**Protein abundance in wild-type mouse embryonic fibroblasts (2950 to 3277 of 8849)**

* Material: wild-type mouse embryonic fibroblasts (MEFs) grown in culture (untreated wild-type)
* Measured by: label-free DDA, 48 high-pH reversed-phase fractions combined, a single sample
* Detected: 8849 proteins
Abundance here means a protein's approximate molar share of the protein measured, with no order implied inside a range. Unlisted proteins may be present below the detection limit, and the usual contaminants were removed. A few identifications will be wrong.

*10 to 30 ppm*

| Symbol | Protein name |
| --- | --- |
| Abcb10 | ATP-binding cassette sub-family B member 10, mitochondrial |
| Acbd5 | Acyl-CoA-binding domain-containing protein 5 |
| Acsl3 | Fatty acid CoA ligase Acsl3 |
| Acsl5 | Long-chain-fatty-acid--CoA ligase 5 |
| Adprs | ADP-ribosylhydrolase ARH3 |
| Akap12 | A-kinase anchor protein 12 |
| Aldob | Fructose-bisphosphate aldolase B |
| Anapc11 | Anaphase-promoting complex subunit 11 |
| Anapc2 | Anaphase-promoting complex subunit 2 |
| Anapc5 | Anaphase-promoting complex subunit 5 |
| Anln | Anillin |
| Ap1s1 | AP-1 complex subunit sigma-1A |
| Apbb1ip | Amyloid beta A4 precursor protein-binding family B member 1-interacting protein |
| Aph1a | Gamma-secretase subunit APH-1A |
| Arfgap3 | ADP-ribosylation factor GTPase-activating protein 3 |
| Arhgap17 | Rho GTPase-activating protein 17 |
| Arhgef25 | Rho guanine nucleotide exchange factor 25 |
| Arl5a | ADP-ribosylation factor-like protein 5A |
| Arrb2 | Beta-arrestin-2 |
| Asl | Argininosuccinate lyase |
| Atl2 | Atlastin-2 |
| Atpaf1 | ATP synthase mitochondrial F1 complex assembly factor 1 |
| Atxn2 | Ataxin-2 |
| Aup1 | Lipid droplet-regulating VLDL assembly factor AUP1 |
| Axl | Tyrosine-protein kinase receptor UFO |
| Bcap29 | B-cell receptor-associated protein 29 |
| Bckdhb | 2-oxoisovalerate dehydrogenase subunit beta, mitochondrial |
| Bhmt | Betaine--homocysteine S-methyltransferase 1 |
| Bicd2 | Protein bicaudal D homolog 2 |
| Bpgm | Bisphosphoglycerate mutase |
| Camsap3 | Calmodulin-regulated spectrin-associated protein 3 |
| Ccdc124 | Coiled-coil domain-containing protein 124 |
| Ccdc25 | Coiled-coil domain-containing protein 25 |
| Ccdc93 | Coiled-coil domain-containing protein 93 |
| Cd2ap | CD2-associated protein |
| Cdc27 | Cell division cycle protein 27 homolog |
| Cdc73 | Parafibromin |
| Cebpz | CCAAT/enhancer-binding protein zeta |
| Cercam | Inactive glycosyltransferase 25 family member 3 |
| Cggbp1 | CGG triplet repeat-binding protein 1 |
| Chmp1b1/Chmp1b2 | Charged multivesicular body protein 1B1 |
| Cisd3 | CDGSH iron-sulfur domain-containing protein 3, mitochondrial |
| Ckmt1 | Creatine kinase U-type, mitochondrial |
| Clasp1 | CLIP-associating protein 1 |
| Clasp2 | CLIP-associating protein 2 |
| Clip1 | CAP-Gly domain-containing linker protein 1 |
| Cmtm7 | CKLF-like MARVEL transmembrane domain-containing protein 7 |
| Cnot2 | CCR4-NOT transcription complex subunit 2 |
| Coasy | Bifunctional coenzyme A synthase |
| Col4a1 | Collagen alpha-1(IV) chain |
| Commd1 | COMM domain-containing protein 1 |
| Cpped1 | Serine/threonine-protein phosphatase CPPED1 |
| Cpsf4 | Cleavage and polyadenylation specificity factor subunit 4 |
| Csnk1g3 | Casein kinase I isoform gamma-3 |
| Cstf3 | Cleavage stimulation factor subunit 3 |
| Cttnbp2nl | CTTNBP2 N-terminal-like protein |
| Cul7 | Cullin-7 |
| Dab2ip | Disabled homolog 2-interacting protein |
| Dcaf13 | DDB1- and CUL4-associated factor 13 |
| Dclk1 | Serine/threonine-protein kinase DCLK1 |
| Dctn5 | Dynactin subunit 5 |
| Dcun1d1 | DCN1-like protein 1 |
| Dcun1d5 | DCN1-like protein 5 |
| Ddx20 | Probable ATP-dependent RNA helicase DDX20 |
| Ddx42 | ATP-dependent RNA helicase DDX42 |
| Dhx29 | ATP-dependent RNA helicase DHX29 |
| Dhx36 | ATP-dependent DNA/RNA helicase DHX36 |
| Dhx40 | Probable ATP-dependent RNA helicase DHX40 |
| Diaph1 | Protein diaphanous homolog 1 |
| Dlgap4 | Disks large-associated protein 4 |
| Dnajb12 | DnaJ homolog subfamily B member 12 |
| Dnajc1 | DnaJ homolog subfamily C member 1 |
| Dnajc9 | DnaJ homolog subfamily C member 9 |
| Dnm1 | Dynamin-1 |
| Dnph1 | 5-hydroxymethyl-dUMP N-hydrolase |
| Dock5 | Dedicator of cytokinesis protein 5 |
| Dr1 | Protein Dr1 |
| Dvl2 | Segment polarity protein dishevelled homolog DVL-2 |
| Edem3 | ER degradation-enhancing alpha-mannosidase-like protein 3 |
| Efnb1 | Ephrin-B1 |
| Elac2 | Zinc phosphodiesterase ELAC protein 2 |
| Elovl5 | Very long chain fatty acid elongase 5 |
| Enoph1 | Enolase-phosphatase E1 |
| Enpp5 | Ectonucleotide pyrophosphatase/phosphodiesterase family member 5 |
| Epn1 | Epsin-1 |
| Eppk1 | Epiplakin |
| Ereg | Proepiregulin |
| Ermp1 | Endoplasmic reticulum metallopeptidase 1 |
| Errfi1 | ERBB receptor feedback inhibitor 1 |
| Exoc1 | Exocyst complex component 1 |
| Exoc2 | Exocyst complex component 2 |
| Exoc5 | Exocyst complex component 5 |
| Exog | Nuclease EXOG, mitochondrial |
| Exosc8 | Exosome complex component RRP43 |
| Extl2 | Exostosin-like 2 |
| Fads2 | Acyl-CoA 6-desaturase |
| Faf1 | FAS-associated factor 1 |
| Fah | Fumarylacetoacetase |
| Fam107b | Protein FAM107B |
| Fbxo3 | F-box only protein 3 |
| Fbxo9 | F-box only protein 9 |
| Fmnl3 | Formin-like protein 3 |
| Fnbp1 | Formin-binding protein 1 |
| Frg1 | Protein FRG1 |
| G6pc3 | Glucose-6-phosphatase 3 |
| Gak | Cyclin-G-associated kinase |
| Galk2 | N-acetylgalactosamine kinase |
| Galnt1 | Polypeptide N-acetylgalactosaminyltransferase 1 |
| Gatd1 | Glutamine amidotransferase-like class 1 domain-containing protein 1 |
| Gcat | 2-amino-3-ketobutyrate coenzyme A ligase, mitochondrial |
| Gclc | Glutamate--cysteine ligase catalytic subunit |
| Ggcx | Vitamin K-dependent gamma-carboxylase |
| Gigyf2 | GRB10-interacting GYF protein 2 |
| Gk | Glycerol kinase |
| Glt8d1 | Glycosyltransferase 8 domain-containing protein 1 |
| Gnl1 | Guanine nucleotide-binding protein-like 1 |
| Golga3 | Golgin subfamily A member 3 |
| Gphn | Gephyrin |
| Grk2 | Beta-adrenergic receptor kinase 1 |
| Hcls1 | Hematopoietic lineage cell-specific protein |
| Hdgfl3 | Hepatoma-derived growth factor-related protein 3 |
| Hectd1 | E3 ubiquitin-protein ligase HECTD1 |
| Higd1a | HIG1 domain family member 1A, mitochondrial |
| Hip1 | Huntingtin-interacting protein 1 |
| Hmbs | Porphobilinogen deaminase |
| Hras | GTPase HRas |
| Hsd17b8 | (3R)-3-hydroxyacyl-CoA dehydrogenase |
| Hsdl2 | Hydroxysteroid dehydrogenase-like protein 2 |
| Hspa2 | Heat shock-related 70 kDa protein 2 |
| Htra2 | Serine protease HTRA2, mitochondrial |
| Igbp1 | Immunoglobulin-binding protein 1 |
| Igfbp3 | Insulin-like growth factor-binding protein 3 |
| Irf2bp2 | Interferon regulatory factor 2-binding protein 2 |
| Iscu | Iron-sulfur cluster assembly enzyme ISCU |
| Isoc1 | Isochorismatase domain-containing protein 1 |
| Itfg1 | T-cell immunomodulatory protein |
| Itga1 | Integrin alpha-1 |
| Itga11 | Integrin alpha-11 |
| Itgam | Integrin alpha-M |
| Itgb2 | Integrin beta-2 |
| Kctd10 | BTB/POZ domain-containing adapter for CUL3-mediated RhoA degradation protein 3 |
| Kdelr3 | ER lumen protein-retaining receptor 3 |
| Keap1 | Kelch-like ECH-associated protein 1 |
| Kiaa1671 | Uncharacterized protein KIAA1671 |
| Kif4 | Chromosome-associated kinesin KIF4 |
| Lactb2 | Endoribonuclease LACTB2 |
| Larp4 | La-related protein 4 |
| Lpcat1 | Lysophosphatidylcholine acyltransferase 1 |
| Lrrc40 | Leucine-rich repeat-containing protein 40 |
| Lrrc57 | Leucine-rich repeat-containing protein 57 |
| Lsm14a | Protein LSM14 homolog A |
| Luzp1 | Leucine zipper protein 1 |
| Lyrm7 | Complex III assembly factor LYRM7 |
| Map4k4 | Mitogen-activated protein kinase kinase kinase kinase 4 |
| Mapre2 | Microtubule-associated protein RP/EB family member 2 |
| Mcl1 | Induced myeloid leukemia cell differentiation protein Mcl-1 homolog |
| Med15 | Mediator of RNA polymerase II transcription subunit 15 |
| Med27 | Mediator of RNA polymerase II transcription subunit 27 |
| Mettl1 | tRNA (guanine-N(7)-)-methyltransferase |
| Mfap5 | Microfibrillar-associated protein 5 |
| Mfn2 | Mitofusin-2 |
| Mlxipl | Carbohydrate-responsive element-binding protein |
| Mmut | Methylmalonyl-CoA mutase, mitochondrial |
| Mon2 | Protein MON2 homolog |
| Morf4l1 | Mortality factor 4-like protein 1 |
| Mpi | Mannose-6-phosphate isomerase |
| Mre11 | Double-strand break repair protein MRE11 |
| Mrfap1 | MORF4 family-associated protein 1 |
| Mrpl18 | Large ribosomal subunit protein uL18m |
| Mrpl20 | Large ribosomal subunit protein bL20m |
| Mrpl21 | Large ribosomal subunit protein bL21m |
| Mrpl33 | Large ribosomal subunit protein bL33m |
| Mrpl37 | Large ribosomal subunit protein mL37 |
| Mrpl41 | Large ribosomal subunit protein mL41 |
| Mrpl49 | Large ribosomal subunit protein mL49 |
| Mrps14 | Small ribosomal subunit protein uS14m |
| Mrps26 | Small ribosomal subunit protein mS26 |
| Mrps30 | Large ribosomal subunit protein mL65 |
| Mtfr1l | Mitochondrial fission regulator 1-like |
| Mtnd4 | NADH-ubiquinone oxidoreductase chain 4 |
| Mtor | Serine/threonine-protein kinase mTOR |
| Mtpap | Poly(A) RNA polymerase, mitochondrial |
| Mustn1 | Musculoskeletal embryonic nuclear protein 1 |
| Naa38 | N-alpha-acetyltransferase 38, NatC auxiliary subunit |
| Naprt | Nicotinate phosphoribosyltransferase |
| Ncapd2 | Condensin complex subunit 1 |
| Ncbp2 | Nuclear cap-binding protein subunit 2 |
| Ndufaf7 | Protein arginine methyltransferase NDUFAF7, mitochondrial |
| Necap1 | Adaptin ear-binding coat-associated protein 1 |
| Nfyc | Nuclear transcription factor Y subunit gamma |
| Nme3 | Nucleoside diphosphate kinase 3 |
| Nqo2 | Ribosyldihydronicotinamide dehydrogenase [quinone] |
| Nrm | Nurim |
| Nsa2 | Ribosome biogenesis protein NSA2 homolog |
| Nt5c2 | Cytosolic purine 5'-nucleotidase |
| Nt5c3a | Cytosolic 5'-nucleotidase 3A |
| Nudt4 | Diphosphoinositol polyphosphate phosphohydrolase 2 |
| Oard1 | ADP-ribose glycohydrolase OARD1 |
| Obsl1 | Obscurin-like protein 1 |
| Ormdl2 | ORM1-like protein 2 |
| Ormdl3 | ORM1-like protein 3 |
| Osbpl11 | Oxysterol-binding protein-related protein 11 |
| Otud6b | Deubiquitinase OTUD6B |
| Oxa1l | Mitochondrial inner membrane protein OXA1L |
| Pak1ip1 | p21-activated protein kinase-interacting protein 1 |
| Papola | Poly(A) polymerase alpha |
| Pdpr | Pyruvate dehydrogenase phosphatase regulatory subunit, mitochondrial |
| Pds5b | Sister chromatid cohesion protein PDS5 homolog B |
| Pdzd11 | PDZ domain-containing protein 11 |
| Pecr | Peroxisomal trans-2-enoyl-CoA reductase |
| Penk | Proenkephalin-A |
| Pgs1 | CDP-diacylglycerol--glycerol-3-phosphate 3-phosphatidyltransferase, mitochondrial |
| Phldb1 | Pleckstrin homology-like domain family B member 1 |
| Pip4p1 | Type 1 phosphatidylinositol 4,5-bisphosphate 4-phosphatase |
| Pkn2 | Serine/threonine-protein kinase N2 |
| Pla2g4f | Cytosolic phospholipase A2 zeta |
| Polr2j | DNA-directed RNA polymerase II subunit RPB11 |
| Polr3b | DNA-directed RNA polymerase III subunit RPC2 |
| Ppil3 | Peptidyl-prolyl cis-trans isomerase-like 3 |
| Ppp1r11 | E3 ubiquitin-protein ligase PPP1R11 |
| Pqbp1 | Polyglutamine-binding protein 1 |
| Prepl | Prolyl endopeptidase-like |
| Prkci | Protein kinase C iota type |
| Prkd2 | Serine/threonine-protein kinase D2 |
| Prmt3 | Protein arginine N-methyltransferase 3 |
| Prrc2c | Protein PRRC2C |
| Prrx1 | Paired mesoderm homeobox protein 1 |
| Psmg1 | Proteasome assembly chaperone 1 |
| Ptk2 | Focal adhesion kinase 1 |
| Ptpmt1 | Phosphatidylglycerophosphatase and protein-tyrosine phosphatase 1 |
| Ptpn23 | Tyrosine-protein phosphatase non-receptor type 23 |
| Ptx3 | Pentraxin-related protein PTX3 |
| Pum3 | Pumilio homolog 3 |
| Pus1 | Pseudouridylate synthase 1 homolog |
| Qpctl | Glutaminyl-peptide cyclotransferase-like protein |
| Qrich1 | Transcriptional regulator QRICH1 |
| Qsox1 | Sulfhydryl oxidase 1 |
| Rabggtb | Geranylgeranyl transferase type-2 subunit beta |
| Rad50 | DNA repair protein RAD50 |
| Raf1 | RAF proto-oncogene serine/threonine-protein kinase |
| Ranbp9 | Ran-binding protein 9 |
| Rbm22 | Pre-mRNA-splicing factor RBM22 |
| Rfk | Riboflavin kinase |
| Rhob | Rho-related GTP-binding protein RhoB |
| Rhoj | Rho-related GTP-binding protein RhoJ |
| Riok3 | Serine/threonine-protein kinase RIO3 |
| Rnmt | mRNA cap guanine-N(7) methyltransferase |
| Ror2 | Tyrosine-protein kinase transmembrane receptor ROR2 |
| Rp2 | Protein XRP2 |
| Rpap3 | RNA polymerase II-associated protein 3 |
| Rprd2 | Regulation of nuclear pre-mRNA domain-containing protein 2 |
| Rsl24d1 | Probable ribosome biogenesis protein RLP24 |
| Sacs | Sacsin |
| Sart3 | Spliceosome associated factor 3, U4/U6 recycling protein |
| Sec11c | Signal peptidase complex catalytic subunit SEC11C |
| Serf2 | Small EDRK-rich factor 2 |
| Setd3 | Actin-histidine N-methyltransferase |
| Sgce | Epsilon-sarcoglycan |
| Sh3pxd2b | SH3 and PX domain-containing protein 2B |
| Sim1/Sim2 | Single-minded homolog 1 |
| Sirpa | Tyrosine-protein phosphatase non-receptor type substrate 1 |
| Slc15a4 | Solute carrier family 15 member 4 |
| Slc16a1 | Monocarboxylate transporter 1 |
| Slc38a10 | Solute carrier family 38 member 10 |
| Slx9 | Ribosome biogenesis protein SLX9 homolog |
| Smpdl3a | Cyclic GMP-AMP phosphodiesterase SMPDL3A |
| Smyd2 | N-lysine methyltransferase SMYD2 |
| Snta1 | Alpha-1-syntrophin |
| Son | Protein SON |
| Spart | Spartin |
| Specc1l | Cytospin-A |
| Spg21 | Maspardin |
| Sphk2 | Sphingosine kinase 2 |
| Srxn1 | Sulfiredoxin-1 |
| Ssu72 | RNA polymerase II subunit A C-terminal domain phosphatase SSU72 |
| St3gal1 | CMP-N-acetylneuraminate-beta-galactosamide-alpha-2,3-sialyltransferase 1 |
| St6galnac4 | Alpha-N-acetyl-neuraminyl-2,3-beta-galactosyl-1,3-N-acetyl-galactosaminide alpha-2,6-sialyltransferase |
| Stambp | STAM-binding protein |
| Stk39 | STE20/SPS1-related proline-alanine-rich protein kinase |
| Strip1 | Striatin-interacting protein 1 |
| Sts | Steryl-sulfatase |
| Stx18 | Syntaxin-18 |
| Stxbp3 | Syntaxin-binding protein 3 |
| Supt6h | Transcription elongation factor SPT6 |
| Sympk | Symplekin |
| Taok1 | Serine/threonine-protein kinase TAO1 |
| Taok3 | Serine/threonine-protein kinase TAO3 |
| Tap1 | Antigen peptide transporter 1 |
| Tbc1d10b | TBC1 domain family member 10B |
| Tbc1d8b | TBC1 domain family member 8B |
| Tbcd | Tubulin-specific chaperone D |
| Tbce | Tubulin-specific chaperone E |
| Tbcel | Tubulin-specific chaperone cofactor E-like protein |
| Tdrd3 | Tudor domain-containing protein 3 |
| Timm17a | Mitochondrial import inner membrane translocase subunit Tim17-A |
| Tma7 | Translation machinery-associated protein 7 |
| Tmem119 | Transmembrane protein 119 |
| Tmem59 | Transmembrane protein 59 |
| Tmem70 | Transmembrane protein 70, mitochondrial |
| Tnpo2 | Transportin-2 |
| Tom1 | Target of Myb1 membrane trafficking protein |
| Trim25 | E3 ubiquitin/ISG15 ligase TRIM25 |
| Trip10 | Cdc42-interacting protein 4 |
| Trip12 | E3 ubiquitin-protein ligase TRIP12 |
| Trir | Telomerase RNA component interacting RNase |
| Trmt61a | tRNA (adenine(58)-N(1))-methyltransferase catalytic subunit TRMT61A |
| Tspan3 | Tetraspanin-3 |
| Txnip | Thioredoxin-interacting protein |
| Tyms | Thymidylate synthase |
| Ubac2 | Ubiquitin-associated domain-containing protein 2 |
| Ubap2 | Ubiquitin-associated protein 2 |
| Ubqln4 | Ubiquilin-4 |
| Unc119b | Protein unc-119 homolog B |
| Use1 | Vesicle transport protein USE1 |
| Usp10 | Ubiquitin carboxyl-terminal hydrolase 10 |
| Utp4 | U3 small nucleolar RNA-associated protein 4 homolog |
| Vamp5 | Vesicle-associated membrane protein 5 |
| Vcam1 | Vascular cell adhesion protein 1 |
| Vps11 | Vacuolar protein sorting-associated protein 11 homolog |
| Vps26c | Vacuolar protein sorting-associated protein 26C |
| Vps33a | Vacuolar protein sorting-associated protein 33A |
| Vps45 | Vacuolar protein sorting-associated protein 45 |
| Vps51 | Vacuolar protein sorting-associated protein 51 homolog |
| Washc5 | WASH complex subunit 5 |
| Wbp11 | WW domain-binding protein 11 |
| Wdr48 | WD repeat-containing protein 48 |
| Wfs1 | Wolframin |
| Xrcc5 | X-ray repair cross-complementing protein 5 |